# CACNA2D1 – VWFA domain-containing protein, Cavia porcellus

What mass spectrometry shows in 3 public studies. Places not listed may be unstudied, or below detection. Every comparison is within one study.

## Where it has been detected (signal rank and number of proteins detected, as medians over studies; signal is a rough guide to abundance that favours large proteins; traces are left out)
choroid — #450 of 6700 (1 study)
sclera — #660 of 6100 (1 study)
cochlea — #580 of 1300 (1 study)

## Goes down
aortic constriction plus isoproterenol heart failure vs sham control, in left ventricle free wall of guinea pig hearts: 1.5-fold (n=4)